Effect of adding dTAG-13 to HaloPROTAC-3-treated mouse embryonic stem cells with degron-tagged Pumilio proteins

Mouse embryonic stem cells grown in LIF plus 2i carry degron tags on the Pumilio RNA-binding proteins Pum1 and Pum2, which repress target mRNAs. dTAG-13 recruits the cereblon ubiquitin ligase to proteins fused to a mutant FKBP12 tag. HaloPROTAC-3 recruits the VHL ligase to HaloTag fusions. Here cells given both degraders for 10 hours are compared with cells given HaloPROTAC-3 alone, which isolates the effect of dTAG-13.

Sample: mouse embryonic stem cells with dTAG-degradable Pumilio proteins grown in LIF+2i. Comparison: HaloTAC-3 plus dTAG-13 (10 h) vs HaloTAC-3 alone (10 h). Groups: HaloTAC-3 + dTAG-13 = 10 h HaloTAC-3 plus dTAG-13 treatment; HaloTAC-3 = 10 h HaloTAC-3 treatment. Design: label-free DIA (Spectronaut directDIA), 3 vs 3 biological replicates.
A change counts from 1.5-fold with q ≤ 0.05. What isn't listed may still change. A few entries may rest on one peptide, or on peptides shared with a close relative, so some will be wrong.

Of 8142 proteins compared, 1 was higher and 1 lower in “HaloTAC-3 + dTAG-13” than in “HaloTAC-3”.

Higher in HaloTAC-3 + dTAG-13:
* Tnc Tenascin [1.7x, 3/3 agree]

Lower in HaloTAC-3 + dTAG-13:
* Pum2 Pumilio homolog 2 [11x, 2/2 agree]

Pumilio 2 falls sharply, as expected if it is the dTAG-tagged protein. Of 8142 proteins tested, one other passes the test within 10 hours: tenascin, which rises 1.7-fold.